## PF3D7_0420000 – Zinc finger protein, putative, Plasmodium falciparum

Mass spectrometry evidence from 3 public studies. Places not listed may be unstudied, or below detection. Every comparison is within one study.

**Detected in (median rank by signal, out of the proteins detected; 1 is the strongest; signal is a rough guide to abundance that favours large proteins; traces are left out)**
• asexual blood stage (Plasmodium falciparum with Homo sapiens): rank 1300 of 5900 (1 study)
• gametocytes: rank 2600 of 4300 (1 study)
• cultured cells: rank 2600 of 3800 (2 studies, 2300 to 2900)